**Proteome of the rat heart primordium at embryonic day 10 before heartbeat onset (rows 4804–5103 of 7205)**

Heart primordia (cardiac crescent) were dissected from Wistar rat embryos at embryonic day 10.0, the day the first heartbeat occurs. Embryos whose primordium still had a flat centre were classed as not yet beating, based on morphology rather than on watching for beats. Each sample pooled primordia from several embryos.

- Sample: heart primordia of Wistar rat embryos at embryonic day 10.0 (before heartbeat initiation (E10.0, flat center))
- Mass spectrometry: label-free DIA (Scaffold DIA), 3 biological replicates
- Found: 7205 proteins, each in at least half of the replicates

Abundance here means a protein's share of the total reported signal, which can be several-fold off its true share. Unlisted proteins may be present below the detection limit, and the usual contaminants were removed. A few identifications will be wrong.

Rank	Gene	Protein id	Protein	Amount (ppm)
4804	Zfp41	D3ZZK5	Zinc finger protein 41	6.3
4805	Dus2	B0BN89	Dihydrouridine synthase 2	6.3
4806	Tle1	D3ZCM7	TLE family member 1, transcriptional corepressor	6.3
4807	Pura	P86252	Transcriptional activator protein Pur-alpha	6.3
4808	Lemd2	Q4KM57	LEM domain containing 2	6.3
4809	Cactin	B2GUU0	Cactin	6.3
4810	Ppt2	O70489	Lysosomal thioesterase PPT2	6.2
4811	Pdzrn3	P68907	E3 ubiquitin-protein ligase PDZRN3	6.2
4812	Tpd52l1	A0A0G2K8M7	TPD52-like 1	6.2
4813	Gnb1l	D4A2F0	G protein subunit beta 1-like	6.2
4814	Anapc10	B5DEP3	Anaphase-promoting complex subunit 10	6.2
4815	Srp19	B2RZ66	Signal recognition particle 19	6.2
4816	Ndrg2	Q8VBU2	Protein NDRG2	6.2
4817	Nrm	Q6MG14	Nurim	6.2
4818	Ppp6c	Q64620	Serine/threonine-protein phosphatase 6 catalytic subunit	6.2
4819	Epn2	Q9Z1Z3	Epsin-2	6.2
4820	Acss3	A0A0G2K047	Acyl-CoA synthetase short-chain family member 3, mitochondrial	6.2
4821	Sike1	Q5FWT9	Suppressor of IKBKE 1	6.2
4822	Wdr54	D3ZX63	WD repeat domain 54	6.2
4823	Txndc9	Q8K581	Thioredoxin domain-containing protein 9	6.2
4824	Polb	P06766	DNA polymerase beta	6.2
4825	Alg8	E9PT91	Alpha-1,3-glucosyltransferase	6.2
4826	Pex1	D3ZZB2	Peroxin-1	6.2
4827	Ccdc59	D4ADF2	Coiled-coil domain containing 59 (Predicted), isoform CRA_a	6.2
4828	Prrx1	P63014	Paired mesoderm homeobox protein 1	6.2
4829	Fxn	D3ZYW7	Frataxin, mitochondrial	6.2
4830	Kansl2	Q6AY70	KAT8 regulatory NSL complex subunit 2	6.2
4831	Arhgef25	Q6P720	Rho guanine nucleotide exchange factor 25	6.2
4832	Pias1	G3V9T0	Protein inhibitor of activated STAT 1 (Predicted)	6.1
4833	Fryl	D3ZQY4	FRY-like transcription coactivator	6.1
4834	Bnip3l	Q4G086	BCL2-interacting protein 3-like	6.1
4835	Vps39	A0A0G2KA50	VPS39 subunit of HOPS complex	6.1
4836	Elmod2	D3ZNV6	ELMO domain-containing 2	6.1
4837	Camk2g	P11730	Calcium/calmodulin-dependent protein kinase type II subunit gamma	6.1
4838	Erlin1	B1WBY7	ER lipid raft-associated 1	6.1
4839	Usp38	D3Z8K5	Ubiquitin-specific peptidase 38	6.1
4840	Ifrd2	Q0ZFS6	Interferon-related developmental regulator 2	6.1
4841	Ankrd46	Q76K24	Ankyrin repeat domain-containing protein 46	6.1
4842	Vps37b	D3ZU64	VPS37B subunit of ESCRT-I	6.1
4843	Cars2	B2GV57	Cysteinyl-tRNA synthetase	6.1
4844	Alkbh8	D3ZK29	Alkylated DNA repair protein alkB homolog 8	6.1
4845	Gan	D3ZRI9	Giant axonal neuropathy (Predicted)	6.1
4846	Nudt4	Q99MY2	Diphosphoinositol polyphosphate phosphohydrolase 2	6.1
4847	Pex16	A0A0G2JWT6	Peroxisomal membrane protein PEX16	6.1
4848	Abhd4	D3ZAW4	Abhydrolase domain containing 4 (Predicted)	6.1
4849	Npat	D4A6Y1	Nuclear protein in the AT region (Predicted)	6.1
4850	Lyn	Q07014	Tyrosine-protein kinase Lyn	6.1
4851	Mbd1	Q66HB8	Methyl-CpG-binding domain protein 1	6.1
4852	Cep57	B4F7A7	Centrosomal protein of 57 kDa	6.1
4853	Ubac1	Q5XIR9	Ubiquitin-associated domain-containing protein 1	6
4854	Cds2	Q91XU8	Phosphatidate cytidylyltransferase 2	6
4855	Rexo1	D3ZCX6	RNA exonuclease 1 homolog	6
4856	Trim3	O70277	Tripartite motif-containing protein 3	6
4857	Gnaq	P82471	Guanine nucleotide-binding protein G(q) subunit alpha	6
4858	Slfn13	Q5U311	Schlafen family member 13	6
4859	Med15	G3V684	Mediator of RNA polymerase II transcription subunit 15	6
4860	Erap1	Q9JJ22	Endoplasmic reticulum aminopeptidase 1	6
4861	Mms22l	D3ZS39	Methyl methanesulfonate-sensitivity protein 22-like	6
4862	Spty2d1	M0R8V7	Protein SPT2 homolog	6
4863	Med18	M0R976	Mediator of RNA polymerase II transcription subunit 18	6
4864	Zfp871	F1LWS7	Zinc finger protein 871	6
4865	Apoo	M0R7V3	MICOS complex subunit	6
4866	Uimc1	Q5PQK4	BRCA1-A complex subunit RAP80	6
4867	Prr14l	M0RAJ5	Proline-rich 14-like	6
4868	Tsen2	Q5M954	tRNA-splicing endonuclease subunit Sen2	6
4869	Sardh	Q64380	Sarcosine dehydrogenase, mitochondrial	6
4870	Znf48	D3ZY01	RCG39517, isoform CRA_a	6
4871	Pikfyve	D3ZYT8	1-phosphatidylinositol-3-phosphate 5-kinase	6
4872	Cdc37l1	Q5XIC3	Hsp90 co-chaperone Cdc37-like 1	6
4873	Cmas	P69060	N-acylneuraminate cytidylyltransferase	6
4874	Ciz1	F1LV60	CDKN1A interacting zinc finger protein 1 (Predicted), isoform CRA_a	6
4875	As3mt	Q8VHT6	Arsenite methyltransferase	6
4876	Txnrd2	Q9Z0J5	Thioredoxin reductase 2, mitochondrial	6
4877	Ptgr1	P97584	Prostaglandin reductase 1	6
4878	Zscan26	D3ZFY2	Zinc finger and SCAN domain-containing 26	5.9
4879	Zfx	A0A096MJV6	Zinc finger protein X-linked	5.9
4880	Ambp	Q64240	Protein AMBP	5.9
4881	Ski	A0A0G2K628	Proto-oncogene c-Ski	5.9
4882	Rab3a	P63012	Ras-related protein Rab-3A	5.9
4883	Wdr24	G3V8L0	GATOR complex protein WDR24	5.9
4884	Sh3glb2	Q5PPJ9	Endophilin-B2	5.9
4885	Ttc33	D3ZBZ9	Similar to osmosis responsive factor (Predicted), isoform CRA_a	5.9
4886	Phf8	D4AD31	PHD finger protein 8	5.9
4887	Klhl25	Q4KLM4	Kelch-like protein 25	5.9
4888	Tet1	F1LUQ3	Methylcytosine dioxygenase TET	5.9
4889	Zfp346	D3ZQL4	Zinc finger protein 346	5.9
4890	Foxp4	A0A0G2JXI7	Forkhead box P4	5.9
4891	Gtf2ird1	A0A0G2K5X2	GTF2I repeat domain-containing 1	5.9
4892	Nek7	D3ZBE5	Serine/threonine-protein kinase Nek7	5.9
4893	Arhgap18	F1LXP8	Rho GTPase activating protein 18 (Predicted), isoform CRA_a	5.9
4894	Snrk	Q63553	SNF-related serine/threonine-protein kinase	5.9
4895	Nid1	P08460	Nidogen-1	5.9
4896	Nt5e	P21588	5'-nucleotidase	5.8
4897	Kdm1b	D3ZP89	Amine oxidase, flavin containing 1 (Predicted)	5.8
4898	Muc13	P97881	Mucin-13	5.8
4899	Bcap29	Q5XIU4	B-cell receptor-associated protein	5.8
4900	Baz2b	A0A0G2K175	Bromodomain adjacent to zinc finger domain, 2B	5.8
4901	Fbh1	F1M298	DNA helicase	5.8
4902	Dnal1	A0A096MJZ0	Dynein axonemal light chain 1	5.8
4903	Glt8d1	Q6AYF6	Glycosyltransferase 8 domain-containing protein 1	5.8
4904	Baiap2	Q6GMN2	BAR/IMD domain-containing adapter protein 2	5.8
4905	Phyhipl	Q6AYN4	Phytanoyl-CoA hydroxylase-interacting protein-like	5.8
4906	Inava	D3ZL84	Innate immunity activator	5.8
4907	Elocl1	A0A0G2K2A0	Elongin-C	5.8
4908	Mrps24	A0A0G2K9G3	Mitochondrial ribosomal protein S24	5.8
4909	Med30	A0A0G2JWW8	Mediator complex subunit 30	5.8
4910	Sp1	Q01714	Transcription factor Sp1	5.8
4911	Gatb	M0R4L6	Glutamyl-tRNA(Gln) amidotransferase subunit B, mitochondrial	5.8
4912	Cep41	Q4KM37	Centrosomal protein of 41 kDa	5.8
4913	Fam171a2	D3ZT47	Family with sequence similarity 171, member A2	5.7
4914	Dync2h1	Q9JJ79	Cytoplasmic dynein 2 heavy chain 1	5.7
4915	Trmt11	Q7TNK6	tRNA (guanine(10)-N(2))-methyltransferase TRMT11	5.7
4916	Tex30	D3ZL12	Testis-expressed 30	5.7
4917	Mkrn2	Q5XI23	Probable E3 ubiquitin-protein ligase makorin-2	5.7
4918	Gpn3	Q6R518	GPN-loop GTPase 3	5.7
4919	Fam3a	B5DFJ2	FAM3 metabolism-regulating-signaling molecule A	5.7
4920	Dusp3	A0A0G2K3I9	Dual specificity protein phosphatase	5.7
4921	Itpr1	P29994	Inositol 1,4,5-trisphosphate-gated calcium channel ITPR1	5.7
4922	Arhgef10	M0R3X3	Rho guanine nucleotide exchange factor 10	5.7
4923	Tp53bp2	F1M5H6	Tumor protein p53-binding protein, 2	5.7
4924	Anxa8	Q4FZU6	Annexin A8	5.7
4925	Cnot11	B0BNA9	CCR4-NOT transcription complex subunit 11	5.7
4926	Ppp1r14b	Q8K3F3	Protein phosphatase 1 regulatory subunit 14B	5.7
4927	Hbq1b	D4A021	Hemoglobin subunit theta 1B	5.7
4928	Zmpste24	D4A5K6	CAAX prenyl protease	5.7
4929	Brip1	A0A0G2K475	BRCA1-interacting helicase 1	5.7
4930	Trim44	Q6QA27	Tripartite motif-containing protein 44	5.7
4931	Smad1	P97588	Mothers against decapentaplegic homolog 1	5.7
4932	Tbl1xr1	D3ZNF4	TBL1X receptor 1	5.7
4933	Mgmt	P24528	Methylated-DNA--protein-cysteine methyltransferase	5.7
4934	Foxc1	M0RCA0	Forkhead box C1	5.7
4935	Depdc1b	D4AA32	DEP domain containing 1B (Predicted), isoform CRA_a	5.7
4936	Bloc1s5	B2GV52	Biogenesis of lysosome-related organelles complex 1 subunit 5	5.7
4937	Spats2l	Q5U2T3	SPATS2-like protein	5.7
4938	Cntfr	Q08406	Ciliary neurotrophic factor receptor subunit alpha	5.7
4939	Helq	E9PT19	Helicase, POLQ-like	5.7
4940	Agap3	A0A0G2K2D4	ArfGAP with GTPase domain, ankyrin repeat and PH domain 3	5.7
4941	Neo1	P97603	Neogenin	5.7
4942	Pja2	Q63364	E3 ubiquitin-protein ligase Praja-2	5.6
4943	Ube2t	G3V6M7	Ubiquitin-conjugating enzyme E2T	5.6
4944	Cers2	Q3T1K1	Ceramide synthase 2	5.6
4945	Crtc1	Q157S1	CREB-regulated transcription coactivator 1	5.6
4946	Zfp91	F1MAJ8	Zinc finger protein 91	5.6
4947	Cbr4	Q7TS56	3-oxoacyl-[acyl-carrier-protein] reductase	5.6
4948	Dhrsx	B2RZ76	Dehydrogenase/reductase X-linked	5.6
4949	Abcb8	Q5RKI8	Mitochondrial potassium channel ATP-binding subunit	5.6
4950	Slc38a10	E9PT23	Solute carrier family 38 member 10	5.6
4951	Bod1	Q6AYJ2	Biorientation of chromosomes in cell division protein 1	5.6
4952	Pafah1b2	O35264	Platelet-activating factor acetylhydrolase IB subunit alpha2	5.6
4953	Susd2	A0A0G2K0Q8	Sushi domain-containing 2	5.6
4954	Polr3h	B2RZB0	Polr3h protein	5.6
4955	Cc2d1a	Q66HA5	Coiled-coil and C2 domain-containing protein 1A	5.6
4956	Sirt5	Q68FX9	NAD-dependent protein deacylase sirtuin-5, mitochondrial	5.6
4957	Akap10	F1LNB3	A-kinase-anchoring protein 10	5.6
4958	Arl14ep	Q5FVK8	ARL14 effector protein	5.6
4959	Etnk1	D3ZXB8	Ethanolamine kinase 1	5.6
4960	Khdc4	F1LM38	Brings lots of money 7	5.6
4961	Zfp771	F1M1R7	Zinc finger protein 771	5.6
4962	Cthrc1	Q8CG08	Collagen triple helix repeat-containing protein 1	5.6
4963	Ireb2	Q62751	Iron-responsive element-binding protein 2	5.6
4964	Psmb3	P40112	Proteasome subunit beta type-3	5.6
4965	Hspa12b	D3ZVM5	Heat shock protein family A (Hsp70) member 12B	5.6
4966	Arhgef16	B2GUW2	LOC687105 protein	5.6
4967	Dtnbp1	Q5M834	Dysbindin	5.6
4968	Hip1r	F1LML7	Huntingtin-interacting protein 1-related	5.6
4969	Psma8	F1M6I7	Proteasome subunit alpha type	5.6
4970	Katnb1	Q4VFZ4	Katanin p80 WD40 repeat-containing subunit B1	5.6
4971	Spryd7	Q5M7T2	SPRY domain-containing protein 7	5.6
4972	Ptpn6	P81718	Tyrosine-protein phosphatase non-receptor type 6	5.6
4973	Ass1	P09034	Argininosuccinate synthase	5.6
4974	Hdhd3	B2RYT7	Haloacid dehalogenase-like hydrolase domain-containing protein 3	5.6
4975	H6pd	D4A7D7	Hexose-6-phosphate dehydrogenase (Glucose 1-dehydrogenase) (Predicted), isoform CRA_b	5.5
4976	Fcsk	A0A0G2JVI4	Fucose kinase	5.5
4977	Prmt9	D3ZDR5	Protein arginine methyltransferase 9	5.5
4978	Apod	P23593	Apolipoprotein D	5.5
4979	Dcn	Q01129	Decorin	5.5
4980	Dalrd3	Q641Y9	DALR anticodon-binding domain-containing protein 3	5.5
4981	Pdgfra	P20786	Platelet-derived growth factor receptor alpha	5.5
4982	Ocln	Q6P6T5	Occludin	5.5
4983	Rab3il1	Q99NH3	Guanine nucleotide exchange factor for Rab-3A	5.5
4984	Pafah2	P83006	Platelet-activating factor acetylhydrolase 2, cytoplasmic	5.5
4985	Mff	Q4KM98	Mitochondrial fission factor	5.5
4986	Srf	D3ZHH8	Serum response factor	5.5
4987	Snx3	Q5U211	Sorting nexin-3	5.5
4988	Zzz3	M0R9X4	Zinc finger, ZZ-type-containing 3	5.5
4989	Rnf10	Q5XI59	E3 ubiquitin-protein ligase RNF10	5.5
4990	Ppp1r12b	D3ZIC4	Protein phosphatase 1 regulatory subunit	5.5
4991	Mapk12	Q63538	Mitogen-activated protein kinase 12	5.5
4992	Alkbh1	D3Z8W2	AlkB homolog 1, histone H2A dioxygenase	5.5
4993	Naa40	D3ZZQ5	N-alpha-acetyltransferase 40	5.4
4994	Hyi	F1LZJ4	Putative hydroxypyruvate isomerase	5.4
4995	Nfkbib	Q9JIA3	NF-kappa-B inhibitor beta	5.4
4996	Tdp2	Q3T1H5	Tyrosyl-DNA phosphodiesterase 2	5.4
4997	Akt2	P47197	RAC-beta serine/threonine-protein kinase	5.4
4998	Mtfr2	B0K035	Mitochondrial fission regulator 2	5.4
4999	Cirbp	P60825	Cold-inducible RNA-binding protein	5.4
5000	Slc35a1	A0A0G2JZH4	Solute carrier family 35 member A1	5.4
5001	Aqp1	P29975	Aquaporin-1	5.4
5002	Bche	Q9JKC1	Carboxylic ester hydrolase	5.4
5003	Trim5	A0A0G2K6C7	Tripartite motif-containing 5	5.4
5004	B4gat1	D3ZHA1	Beta-1,4-glucuronyltransferase 1	5.4
5005	P3h4	Q64375	Endoplasmic reticulum protein SC65	5.4
5006	D2hgdh	P84850	D-2-hydroxyglutarate dehydrogenase, mitochondrial	5.4
5007	Map2k5	Q62862	Dual specificity mitogen-activated protein kinase kinase 5	5.4
5008	Slc4a2	P23347	Anion exchange protein 2	5.4
5009	Mospd2	A0A0G2K8D1	Motile sperm domain-containing 2	5.4
5010	Dpp9	M0R781	Dipeptidyl peptidase 9	5.4
5011	Scd1	P07308	Acyl-CoA desaturase 1	5.4
5012	Trappc4	Q69BT7	Trafficking protein particle complex subunit 4	5.4
5013	Ift80	Q66HB3	Intraflagellar transport protein 80 homolog	5.4
5014	A0A0G2JY70	A0A0G2JY70	40S ribosomal protein S20	5.4
5015	Prkrip1	B0BMS9	PRKR-interacting protein 1	5.4
5016	Kdr	O08775	Vascular endothelial growth factor receptor 2	5.3
5017	Setd7	D4ADE5	Histone-lysine N-methyltransferase SETD7	5.3
5018	Rnf4	O88846	E3 ubiquitin-protein ligase RNF4	5.3
5019	Gpld1	Q8R2H5	Phosphatidylinositol-glycan-specific phospholipase D	5.3
5020	Thap12	A0A0G2K8V6	THAP domain-containing 12	5.3
5021	Selenoo	A0A0G2K1N9	Selenoprotein O	5.3
5022	Brpf3	D3ZMD3	Bromodomain and PHD finger containing, 3 (Predicted)	5.3
5023	Fermt3	B2GVB9	Fermitin family member 3	5.3
5024	C1galt1	Q9JJ05	Glycoprotein-N-acetylgalactosamine 3-beta-galactosyltransferase 1	5.3
5025	Dysf	A0A0G2K7B6	Dysferlin	5.3
5026	Appl2	B4F779	DCC-interacting protein 13-beta	5.3
5027	Irs1	P35570	Insulin receptor substrate 1	5.3
5028	Hus1	D3ZNA8	Checkpoint protein	5.3
5029	Rer1	Q498C8	Protein RER1	5.3
5030	Sh3gl2	O35179	Endophilin-A1	5.3
5031	Ankrd28	F1M400	Ankyrin repeat domain 28	5.3
5032	Odf2	Q6AYX5	Outer dense fiber protein 2	5.3
5033	Med26	D4A913	Cofactor required for Sp1 transcriptional activation subunit 7	5.3
5034	Spg21	Q5XIC4	Maspardin	5.3
5035	Iqsec1	A0A0G2JUG7	IQ motif and SEC7 domain-containing protein 1	5.3
5036	Sh3bgr	D3ZU20	SH3 domain-binding glutamate-rich protein	5.3
5037	Spice1	Q5RKG1	Spindle and centriole-associated protein 1	5.3
5038	Purb	Q68A21	Transcriptional regulator protein Pur-beta	5.3
5039	Rufy1	F1LR42	RUN and FYVE domain-containing 1	5.3
5040	Plekha1	A0A0G2K1A8	Pleckstrin homology domain-containing A1	5.3
5041	Ggh	Q62867	Gamma-glutamyl hydrolase	5.3
5042	Lonp2	Q3MIB4	Lon protease homolog 2, peroxisomal	5.2
5043	Tk1	P27158	Thymidine kinase, cytosolic	5.2
5044	Sox13	D4A8S0	SRY (Sex determining region Y)-box 13 (Predicted), isoform CRA_a	5.2
5045	Ccnt2	D3ZGL6	Cyclin T2	5.2
5046	LOC102554315	F1LWY5	Zinc finger protein 596-like	5.2
5047	Ptgr2	Q5BK81	Prostaglandin reductase 2	5.2
5048	Carmil2	D3ZC15	Capping protein regulator and myosin 1 linker 2	5.2
5049	Lrp6	A0A0G2K0H3	Low-density lipoprotein receptor-related protein	5.2
5050	Gkap1	Q5XIG5	G kinase-anchoring protein 1	5.2
5051	Paox	D3Z8W0	Polyamine oxidase	5.2
5052	Homez	Q8K3E9	Homeobox and leucine zipper protein Homez	5.2
5053	Spg7	Q7TT47	Mitochondrial inner membrane m-AAA protease component paraplegin	5.2
5054	Pacsin3	G3V9N7	Protein kinase C and casein kinase substrate in neurons 3	5.2
5055	Zfyve19	Q499R6	Similar to Zinc finger, FYVE domain containing 19	5.2
5056	Pgls	P85971	6-phosphogluconolactonase	5.2
5057	Znhit3	D4AA75	Zinc finger HIT domain-containing protein 3	5.2
5058	Ctnnal1	D4A739	Catenin (Cadherin associated protein), alpha-like 1 (Predicted)	5.2
5059	Trappc10	F1MAQ4	Trafficking protein particle complex subunit 10	5.2
5060	Mrpl33	D4ABL7	39S ribosomal protein L33, mitochondrial	5.2
5061	Tns1	F1LN42	Tensin 1	5.2
5062	Serinc1	Q7TNK0	Serine incorporator 1	5.2
5063	Dvl3	D4ADV8	Dishevelled segment polarity protein 3	5.2
5064	Phaf1	O08654	Phagosome assembly factor 1	5.2
5065	Oscp1	Q4QQS3	Protein OSCP1	5.2
5066	Cnot6	Q6AXU9	CCR4-NOT transcription complex subunit 6	5.2
5067	LOC294154	Q2M1K7	Similar to chromosome 6 open reading frame 106 isoform a	5.2
5068	Stk10	E9PTG8	Serine/threonine-protein kinase 10	5.2
5069	Otud7b	D3ZH40	Ubiquitinyl hydrolase 1	5.1
5070	Tbc1d10b	D3ZSY8	TBC1 domain family, member 10b	5.1
5071	Ccdc117	Q5M9G5	Coiled-coil domain-containing protein 117	5.1
5072	Hmgxb4	D4A2N0	HMG-box-containing 4	5.1
5073	Cdc42bpa	O54874	Serine/threonine-protein kinase MRCK alpha	5.1
5074	Asb6	Q6AYC9	Ankyrin repeat and SOCS box-containing 6	5.1
5075	Ift88	A0A096MK92	Intraflagellar transport 88	5.1
5076	Pip4p1	Q5PPM8	Type 1 phosphatidylinositol 4,5-bisphosphate 4-phosphatase	5.1
5077	Foxk1	D3ZU55	Forkhead box K1	5.1
5078	Scrn2	Q6AYR8	Secernin-2	5.1
5079	Fam234a	Q5M7W6	Protein FAM234A	5.1
5080	Wdr7	Q9ERH3	WD repeat-containing protein 7	5.1
5081	Dsc2	D3ZJR7	Desmocollin 2	5.1
5082	Capn6	O88501	Calpain-6	5.1
5083	Golga7	Q6AYQ1	Golgin subfamily A member 7	5.1
5084	Sclt1	Q8CJ99	Sodium channel and clathrin linker 1	5.1
5085	Fhit	Q9JIX3	Bis(5'-adenosyl)-triphosphatase	5.1
5086	Stk39	O88506	STE20/SPS1-related proline-alanine-rich protein kinase	5.1
5087	Prxl2b	D3ZVR7	Prostamide/prostaglandin F synthase	5.1
5088	Ppbp	Q99ME0	CXC chemokine RTCK1	5.1
5089	Cd44	P26051	CD44 antigen	5.1
5090	Slc38a7	Q6JWR2	Sodium-coupled neutral amino acid transporter 7	5.1
5091	Gch1	P22288	GTP cyclohydrolase 1	5.1
5092	Map4k3	Q924I2	Mitogen-activated protein kinase kinase kinase kinase 3	5.1
5093	Bach1	D4ACD2	BTB and CNC homology 1 (Predicted), isoform CRA_b	5.1
5094	P3h2	Q4KLM6	Prolyl 3-hydroxylase 2	5.1
5095	LOC100911224	M0RA43	Zinc finger protein-interacting with ribonucleoprotein K-like	5.1
5096	Aldh1b1	Q66HF8	Aldehyde dehydrogenase X, mitochondrial	5.1
5097	Zfp799	F1MA26	Zinc finger protein 799	5.1
5098	Uros	Q5XIF2	Hydroxymethylbilane hydrolyase [cyclizing]	5
5099	Mydgf	M0R3V4	Myeloid-derived growth factor	5
5100	RGD1565641	D3ZXR6	RGD1565641 (Predicted)	5
5101	Rflnb	Q6AXS9	Refilin-B	5
5102	Zfp292	D3ZXZ1	Zinc finger protein 292	5
5103	Pfkfb2	Q9JJH5	6-phosphofructo-2-kinase/fructose-2,6-bisphosphatase 2	5